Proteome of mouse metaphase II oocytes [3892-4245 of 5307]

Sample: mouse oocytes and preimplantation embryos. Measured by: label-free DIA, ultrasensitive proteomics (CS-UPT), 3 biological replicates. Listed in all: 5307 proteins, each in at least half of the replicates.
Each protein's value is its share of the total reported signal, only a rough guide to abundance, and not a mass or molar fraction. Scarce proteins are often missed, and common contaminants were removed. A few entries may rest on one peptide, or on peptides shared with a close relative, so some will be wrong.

{"Gene": "Clk1", "Amount (ppm)": 17}
{"Gene": "Sestd1", "Amount (ppm)": 17}
{"Gene": "Snx2", "Amount (ppm)": 17}
{"Gene": "Foxred2", "Amount (ppm)": 17}
{"Gene": "Dtd2", "Amount (ppm)": 17}
{"Gene": "Heatr5a", "Amount (ppm)": 17}
{"Gene": "Mvb12b", "Amount (ppm)": 17}
{"Gene": "Enoph1", "Amount (ppm)": 17}
{"Gene": "Ocrl", "Amount (ppm)": 17}
{"Gene": "Nup37", "Amount (ppm)": 17}
{"Gene": "Abhd6", "Amount (ppm)": 17}
{"Gene": "Polr2f", "Amount (ppm)": 17}
{"Gene": "Cbl", "Amount (ppm)": 17}
{"Gene": "Gopc", "Amount (ppm)": 17}
{"Gene": "Cpsf6", "Amount (ppm)": 17}
{"Gene": "Lig3", "Amount (ppm)": 17}
{"Gene": "Tbrg4", "Amount (ppm)": 17}
{"Gene": "Prkdc", "Amount (ppm)": 17}
{"Gene": "Gsk3a", "Amount (ppm)": 17}
{"Gene": "Taok1", "Amount (ppm)": 17}
{"Gene": "Ndufa11", "Amount (ppm)": 17}
{"Gene": "Rimoc1", "Amount (ppm)": 17}
{"Gene": "Cyb5r1", "Amount (ppm)": 17}
{"Gene": "Plod2", "Amount (ppm)": 17}
{"Gene": "Pcgf1", "Amount (ppm)": 17}
{"Gene": "Mrpl28", "Amount (ppm)": 17}
{"Gene": "H1-1", "Amount (ppm)": 17}
{"Gene": "Cfdp1", "Amount (ppm)": 17}
{"Gene": "Klhl9", "Amount (ppm)": 17}
{"Gene": "Ugcg", "Amount (ppm)": 17}
{"Gene": "Stn1", "Amount (ppm)": 17}
{"Gene": "Fadd", "Amount (ppm)": 17}
{"Gene": "Vars2", "Amount (ppm)": 17}
{"Gene": "Taf6", "Amount (ppm)": 17}
{"Gene": "Luc7l3", "Amount (ppm)": 17}
{"Gene": "Hmga1", "Amount (ppm)": 17}
{"Gene": "Ulk1", "Amount (ppm)": 17}
{"Gene": "Max", "Amount (ppm)": 17}
{"Gene": "Rapgef5", "Amount (ppm)": 17}
{"Gene": "Atp13a3", "Amount (ppm)": 17}
{"Gene": "Hdac10", "Amount (ppm)": 17}
{"Gene": "Ctdp1", "Amount (ppm)": 17}
{"Gene": "Ubp1", "Amount (ppm)": 17}
{"Gene": "Smad3", "Amount (ppm)": 17}
{"Gene": "Dr1", "Amount (ppm)": 17}
{"Gene": "Dnajc10", "Amount (ppm)": 17}
{"Gene": "Cetn3", "Amount (ppm)": 17}
{"Gene": "Nup50", "Amount (ppm)": 17}
{"Gene": "Cdkn2aip", "Amount (ppm)": 17}
{"Gene": "Mrpl14", "Amount (ppm)": 17}
{"Gene": "Agap3", "Amount (ppm)": 17}
{"Gene": "Mto1", "Amount (ppm)": 17}
{"Gene": "Ppp6r3", "Amount (ppm)": 17}
{"Gene": "Entpd5", "Amount (ppm)": 17}
{"Gene": "Arnt", "Amount (ppm)": 17}
{"Gene": "Dnaaf10", "Amount (ppm)": 17}
{"Gene": "Map3k4", "Amount (ppm)": 17}
{"Gene": "Nt5c3b", "Amount (ppm)": 16}
{"Gene": "Acss2", "Amount (ppm)": 16}
{"Gene": "Melk", "Amount (ppm)": 16}
{"Gene": "Yipf5", "Amount (ppm)": 16}
{"Gene": "Smn1", "Amount (ppm)": 16}
{"Gene": "Mrps27", "Amount (ppm)": 16}
{"Gene": "Ubr5", "Amount (ppm)": 16}
{"Gene": "Ercc3", "Amount (ppm)": 16}
{"Gene": "Mettl15", "Amount (ppm)": 16}
{"Gene": "Stag1", "Amount (ppm)": 16}
{"Gene": "Rbm4b", "Amount (ppm)": 16}
{"Gene": "Tyw1", "Amount (ppm)": 16}
{"Gene": "Banp", "Amount (ppm)": 16}
{"Gene": "Smg9", "Amount (ppm)": 16}
{"Gene": "Polr1g", "Amount (ppm)": 16}
{"Gene": "Setdb1", "Amount (ppm)": 16}
{"Gene": "Stxbp3", "Amount (ppm)": 16}
{"Gene": "Nol9", "Amount (ppm)": 16}
{"Gene": "Mtrex", "Amount (ppm)": 16}
{"Gene": "Trmt10c", "Amount (ppm)": 16}
{"Gene": "Kcnq1", "Amount (ppm)": 16}
{"Gene": "Tor2a", "Amount (ppm)": 16}
{"Gene": "Rbm18", "Amount (ppm)": 16}
{"Gene": "Smpdl3b", "Amount (ppm)": 16}
{"Gene": "Golga7", "Amount (ppm)": 16}
{"Gene": "Adck1", "Amount (ppm)": 16}
{"Gene": "Stk3", "Amount (ppm)": 16}
{"Gene": "Nvl", "Amount (ppm)": 16}
{"Gene": "Mgme1", "Amount (ppm)": 16}
{"Gene": "Timeless", "Amount (ppm)": 16}
{"Gene": "Ascc3", "Amount (ppm)": 16}
{"Gene": "Ggta1", "Amount (ppm)": 16}
{"Gene": "Ccdc22", "Amount (ppm)": 16}
{"Gene": "Pak1ip1", "Amount (ppm)": 16}
{"Gene": "Uqcc1", "Amount (ppm)": 16}
{"Gene": "Parg", "Amount (ppm)": 16}
{"Gene": "Fbxo3", "Amount (ppm)": 16}
{"Gene": "Exosc2", "Amount (ppm)": 16}
{"Gene": "Sart1", "Amount (ppm)": 16}
{"Gene": "Tspan9", "Amount (ppm)": 16}
{"Gene": "Anks1a", "Amount (ppm)": 16}
{"Gene": "Cnpy3", "Amount (ppm)": 16}
{"Gene": "Eif2ak1", "Amount (ppm)": 16}
{"Gene": "Kiaa0513", "Amount (ppm)": 16}
{"Gene": "Mfap1a/Mfap1b", "Amount (ppm)": 16}
{"Gene": "Pole", "Amount (ppm)": 16}
{"Gene": "Paf1", "Amount (ppm)": 16}
{"Gene": "Usp33", "Amount (ppm)": 16}
{"Gene": "Wdr45", "Amount (ppm)": 16}
{"Gene": "Plrg1", "Amount (ppm)": 16}
{"Gene": "Gadd45gip1", "Amount (ppm)": 16}
{"Gene": "Cisd2", "Amount (ppm)": 16}
{"Gene": "Crot", "Amount (ppm)": 16}
{"Gene": "Gatad2a", "Amount (ppm)": 16}
{"Gene": "Fabp7", "Amount (ppm)": 16}
{"Gene": "Top1", "Amount (ppm)": 16}
{"Gene": "Arhgef18", "Amount (ppm)": 16}
{"Gene": "Smc6", "Amount (ppm)": 16}
{"Gene": "Evi5", "Amount (ppm)": 16}
{"Gene": "Mrps22", "Amount (ppm)": 16}
{"Gene": "Kif18b", "Amount (ppm)": 16}
{"Gene": "Eif1", "Amount (ppm)": 16}
{"Gene": "Raet1e", "Amount (ppm)": 16}
{"Gene": "Znf394", "Amount (ppm)": 16}
{"Gene": "Macir", "Amount (ppm)": 16}
{"Gene": "Hs1bp3", "Amount (ppm)": 16}
{"Gene": "Cpeb2", "Amount (ppm)": 16}
{"Gene": "Prpsap2", "Amount (ppm)": 16}
{"Gene": "Myo9b", "Amount (ppm)": 16}
{"Gene": "Atpaf1", "Amount (ppm)": 16}
{"Gene": "Q8K039", "Amount (ppm)": 16}
{"Gene": "Jagn1", "Amount (ppm)": 16}
{"Gene": "Slc4a2", "Amount (ppm)": 16}
{"Gene": "Actr10", "Amount (ppm)": 16}
{"Gene": "Sri", "Amount (ppm)": 16}
{"Gene": "Med6", "Amount (ppm)": 16}
{"Gene": "Pigo", "Amount (ppm)": 16}
{"Gene": "Urod", "Amount (ppm)": 16}
{"Gene": "Anapc4", "Amount (ppm)": 16}
{"Gene": "Rnf111", "Amount (ppm)": 16}
{"Gene": "Dctd", "Amount (ppm)": 16}
{"Gene": "Hykk", "Amount (ppm)": 16}
{"Gene": "Snx17", "Amount (ppm)": 15}
{"Gene": "Sirt1", "Amount (ppm)": 15}
{"Gene": "Selenok", "Amount (ppm)": 15}
{"Gene": "P01864", "Amount (ppm)": 15}
{"Gene": "Uqcc5", "Amount (ppm)": 15}
{"Gene": "Ndrg3", "Amount (ppm)": 15}
{"Gene": "Tra2a", "Amount (ppm)": 15}
{"Gene": "Atp1b1", "Amount (ppm)": 15}
{"Gene": "Pex12", "Amount (ppm)": 15}
{"Gene": "Nat10", "Amount (ppm)": 15}
{"Gene": "Ddx24", "Amount (ppm)": 15}
{"Gene": "Ccdc51", "Amount (ppm)": 15}
{"Gene": "Tsr1", "Amount (ppm)": 15}
{"Gene": "Cwc15", "Amount (ppm)": 15}
{"Gene": "Rmnd1", "Amount (ppm)": 15}
{"Gene": "Atp6v0a4", "Amount (ppm)": 15}
{"Gene": "Synrg", "Amount (ppm)": 15}
{"Gene": "Rbm17", "Amount (ppm)": 15}
{"Gene": "Mrpl18", "Amount (ppm)": 15}
{"Gene": "Dnajb3", "Amount (ppm)": 15}
{"Gene": "Zc3h12c", "Amount (ppm)": 15}
{"Gene": "Nucks1", "Amount (ppm)": 15}
{"Gene": "Elmo1", "Amount (ppm)": 15}
{"Gene": "Mrpl13", "Amount (ppm)": 15}
{"Gene": "Apc", "Amount (ppm)": 15}
{"Gene": "Sft2d2", "Amount (ppm)": 15}
{"Gene": "Emc7", "Amount (ppm)": 15}
{"Gene": "Rbks", "Amount (ppm)": 15}
{"Gene": "Swap70", "Amount (ppm)": 15}
{"Gene": "Tfip11", "Amount (ppm)": 15}
{"Gene": "Crls1", "Amount (ppm)": 15}
{"Gene": "Akap7", "Amount (ppm)": 15}
{"Gene": "Gtpbp4", "Amount (ppm)": 15}
{"Gene": "Sfn", "Amount (ppm)": 15}
{"Gene": "Mrpl53", "Amount (ppm)": 15}
{"Gene": "Slc4a7", "Amount (ppm)": 15}
{"Gene": "Rhoc", "Amount (ppm)": 15}
{"Gene": "Ak3", "Amount (ppm)": 15}
{"Gene": "Cwf19l1", "Amount (ppm)": 15}
{"Gene": "Ascc2", "Amount (ppm)": 15}
{"Gene": "Chd7", "Amount (ppm)": 15}
{"Gene": "Tox4", "Amount (ppm)": 15}
{"Gene": "Mrpl4", "Amount (ppm)": 15}
{"Gene": "N4bp1", "Amount (ppm)": 15}
{"Gene": "Dhx57", "Amount (ppm)": 15}
{"Gene": "Ipp", "Amount (ppm)": 15}
{"Gene": "Smug1", "Amount (ppm)": 15}
{"Gene": "Vrk1", "Amount (ppm)": 15}
{"Gene": "Snap47", "Amount (ppm)": 15}
{"Gene": "Znf428", "Amount (ppm)": 15}
{"Gene": "Sf3b4", "Amount (ppm)": 15}
{"Gene": "Tmx1", "Amount (ppm)": 15}
{"Gene": "Dusp12", "Amount (ppm)": 15}
{"Gene": "Git2", "Amount (ppm)": 15}
{"Gene": "Exosc10", "Amount (ppm)": 15}
{"Gene": "Tom1l1", "Amount (ppm)": 15}
{"Gene": "Cdc42se2", "Amount (ppm)": 15}
{"Gene": "Mon1a", "Amount (ppm)": 15}
{"Gene": "Acd", "Amount (ppm)": 15}
{"Gene": "Aup1", "Amount (ppm)": 15}
{"Gene": "Kash5", "Amount (ppm)": 15}
{"Gene": "Klhl15", "Amount (ppm)": 15}
{"Gene": "Tfcp2l1", "Amount (ppm)": 14}
{"Gene": "Camk4", "Amount (ppm)": 14}
{"Gene": "Prkrip1", "Amount (ppm)": 14}
{"Gene": "Ndufaf8", "Amount (ppm)": 14}
{"Gene": "Rnf213", "Amount (ppm)": 14}
{"Gene": "Anapc10", "Amount (ppm)": 14}
{"Gene": "Ddx47", "Amount (ppm)": 14}
{"Gene": "Mybbp1a", "Amount (ppm)": 14}
{"Gene": "Jak1", "Amount (ppm)": 14}
{"Gene": "Sacs", "Amount (ppm)": 14}
{"Gene": "Zmym4", "Amount (ppm)": 14}
{"Gene": "Ptk2", "Amount (ppm)": 14}
{"Gene": "Ube2c", "Amount (ppm)": 14}
{"Gene": "Prxl2b", "Amount (ppm)": 14}
{"Gene": "Dmap1", "Amount (ppm)": 14}
{"Gene": "Rbm45", "Amount (ppm)": 14}
{"Gene": "Dock7", "Amount (ppm)": 14}
{"Gene": "Marcksl1", "Amount (ppm)": 14}
{"Gene": "Exoc7", "Amount (ppm)": 14}
{"Gene": "Fxn", "Amount (ppm)": 14}
{"Gene": "Ccdc25", "Amount (ppm)": 14}
{"Gene": "D2hgdh", "Amount (ppm)": 14}
{"Gene": "Basp1", "Amount (ppm)": 14}
{"Gene": "Sufu", "Amount (ppm)": 14}
{"Gene": "Syne3", "Amount (ppm)": 14}
{"Gene": "Atrn", "Amount (ppm)": 14}
{"Gene": "Slc16a10", "Amount (ppm)": 14}
{"Gene": "Spty2d1", "Amount (ppm)": 14}
{"Gene": "Pigb", "Amount (ppm)": 14}
{"Gene": "Styk1", "Amount (ppm)": 14}
{"Gene": "Gid8", "Amount (ppm)": 14}
{"Gene": "Casp9", "Amount (ppm)": 14}
{"Gene": "Dnajc15", "Amount (ppm)": 14}
{"Gene": "Pes1", "Amount (ppm)": 14}
{"Gene": "Kdm2a", "Amount (ppm)": 14}
{"Gene": "Senp3", "Amount (ppm)": 14}
{"Gene": "Mkln1", "Amount (ppm)": 14}
{"Gene": "Jmjd6", "Amount (ppm)": 14}
{"Gene": "Kif16b", "Amount (ppm)": 14}
{"Gene": "Vasp", "Amount (ppm)": 14}
{"Gene": "Dennd4c", "Amount (ppm)": 14}
{"Gene": "Larp7", "Amount (ppm)": 14}
{"Gene": "Ears2", "Amount (ppm)": 14}
{"Gene": "Camlg", "Amount (ppm)": 14}
{"Gene": "Znf746", "Amount (ppm)": 14}
{"Gene": "Mrps33", "Amount (ppm)": 14}
{"Gene": "C2cd2", "Amount (ppm)": 14}
{"Gene": "Fbxo9", "Amount (ppm)": 14}
{"Gene": "Ino80c", "Amount (ppm)": 14}
{"Gene": "Rbm10", "Amount (ppm)": 14}
{"Gene": "Akt1s1", "Amount (ppm)": 14}
{"Gene": "Igf2bp1", "Amount (ppm)": 14}
{"Gene": "Hal", "Amount (ppm)": 14}
{"Gene": "Ints3", "Amount (ppm)": 14}
{"Gene": "Elmo2", "Amount (ppm)": 14}
{"Gene": "Wdr53", "Amount (ppm)": 14}
{"Gene": "Pxmp2", "Amount (ppm)": 14}
{"Gene": "Ythdc2", "Amount (ppm)": 14}
{"Gene": "Diaph3", "Amount (ppm)": 14}
{"Gene": "Ipo4", "Amount (ppm)": 14}
{"Gene": "Selenot", "Amount (ppm)": 14}
{"Gene": "Gle1", "Amount (ppm)": 14}
{"Gene": "Usp37", "Amount (ppm)": 14}
{"Gene": "Ccdc134", "Amount (ppm)": 14}
{"Gene": "Plpbp", "Amount (ppm)": 14}
{"Gene": "Psmg4", "Amount (ppm)": 14}
{"Gene": "Ppp4r3b", "Amount (ppm)": 14}
{"Gene": "Tex10", "Amount (ppm)": 14}
{"Gene": "Slc35f2", "Amount (ppm)": 14}
{"Gene": "Tsc1", "Amount (ppm)": 14}
{"Gene": "B1ARW8", "Amount (ppm)": 14}
{"Gene": "Ncdn", "Amount (ppm)": 14}
{"Gene": "Atg13", "Amount (ppm)": 14}
{"Gene": "Kctd10", "Amount (ppm)": 14}
{"Gene": "Ppp4c", "Amount (ppm)": 14}
{"Gene": "Ttc19", "Amount (ppm)": 14}
{"Gene": "Lrrn4", "Amount (ppm)": 14}
{"Gene": "M6pr", "Amount (ppm)": 14}
{"Gene": "Polr2h", "Amount (ppm)": 14}
{"Gene": "Trappc10", "Amount (ppm)": 14}
{"Gene": "Dgke", "Amount (ppm)": 14}
{"Gene": "Zap70", "Amount (ppm)": 14}
{"Gene": "F8a1", "Amount (ppm)": 14}
{"Gene": "Prr14", "Amount (ppm)": 14}
{"Gene": "H2bc26/H2bu2", "Amount (ppm)": 14}
{"Gene": "Frg1", "Amount (ppm)": 14}
{"Gene": "Papola", "Amount (ppm)": 14}
{"Gene": "Timm13", "Amount (ppm)": 13}
{"Gene": "Troap", "Amount (ppm)": 13}
{"Gene": "Sidt2", "Amount (ppm)": 13}
{"Gene": "Polr1b", "Amount (ppm)": 13}
{"Gene": "Nup188", "Amount (ppm)": 13}
{"Gene": "Znf598", "Amount (ppm)": 13}
{"Gene": "Cpped1", "Amount (ppm)": 13}
{"Gene": "Hs3st1", "Amount (ppm)": 13}
{"Gene": "Oxnad1", "Amount (ppm)": 13}
{"Gene": "Myo19", "Amount (ppm)": 13}
{"Gene": "Stam2", "Amount (ppm)": 13}
{"Gene": "Prkar2b", "Amount (ppm)": 13}
{"Gene": "Top3a", "Amount (ppm)": 13}
{"Gene": "Cfap410", "Amount (ppm)": 13}
{"Gene": "Pbld2", "Amount (ppm)": 13}
{"Gene": "Mrpl46", "Amount (ppm)": 13}
{"Gene": "Fam98b", "Amount (ppm)": 13}
{"Gene": "Mrps18b", "Amount (ppm)": 13}
{"Gene": "Msh3", "Amount (ppm)": 13}
{"Gene": "Znf131", "Amount (ppm)": 13}
{"Gene": "Ufm1", "Amount (ppm)": 13}
{"Gene": "Hsd3b1", "Amount (ppm)": 13}
{"Gene": "Tes", "Amount (ppm)": 13}
{"Gene": "Kat7", "Amount (ppm)": 13}
{"Gene": "Pwp2", "Amount (ppm)": 13}
{"Gene": "Tnpo3", "Amount (ppm)": 13}
{"Gene": "Tmem231", "Amount (ppm)": 13}
{"Gene": "Ranbp10", "Amount (ppm)": 13}
{"Gene": "Zc3h13", "Amount (ppm)": 13}
{"Gene": "Spns1", "Amount (ppm)": 13}
{"Gene": "Hmbs", "Amount (ppm)": 13}
{"Gene": "Cstb", "Amount (ppm)": 13}
{"Gene": "Acadm", "Amount (ppm)": 13}
{"Gene": "Nup210", "Amount (ppm)": 13}
{"Gene": "Idi1", "Amount (ppm)": 13}
{"Gene": "Taf9", "Amount (ppm)": 13}
{"Gene": "Pds5b", "Amount (ppm)": 13}
{"Gene": "Gcsh", "Amount (ppm)": 13}
{"Gene": "Senp1", "Amount (ppm)": 13}
{"Gene": "Mvk", "Amount (ppm)": 13}
{"Gene": "Golga3", "Amount (ppm)": 13}
{"Gene": "Plk4", "Amount (ppm)": 13}
{"Gene": "Prorsd1", "Amount (ppm)": 13}
{"Gene": "Wdr45b", "Amount (ppm)": 13}
{"Gene": "Mrpl24", "Amount (ppm)": 13}
{"Gene": "Hdgf", "Amount (ppm)": 13}
{"Gene": "Vps37c", "Amount (ppm)": 13}
{"Gene": "Mbd3", "Amount (ppm)": 13}
{"Gene": "Ostc", "Amount (ppm)": 13}
{"Gene": "Tars3", "Amount (ppm)": 13}
{"Gene": "Hs2st1", "Amount (ppm)": 13}
{"Gene": "Crlf3", "Amount (ppm)": 13}
{"Gene": "Tor1a", "Amount (ppm)": 13}
{"Gene": "Helq", "Amount (ppm)": 13}
{"Gene": "Rabep2", "Amount (ppm)": 13}
{"Gene": "Col6a4", "Amount (ppm)": 13}
{"Gene": "Rnaseh1", "Amount (ppm)": 13}
{"Gene": "Pcif1", "Amount (ppm)": 13}
{"Gene": "Rras", "Amount (ppm)": 13}
{"Gene": "Fyn", "Amount (ppm)": 13}
{"Gene": "Fsd1l", "Amount (ppm)": 13}
{"Gene": "Galt", "Amount (ppm)": 13}
{"Gene": "Ranbp17", "Amount (ppm)": 13}
{"Gene": "Ube3c", "Amount (ppm)": 13}
{"Gene": "Aph1c", "Amount (ppm)": 13}
{"Gene": "Itm2b", "Amount (ppm)": 13}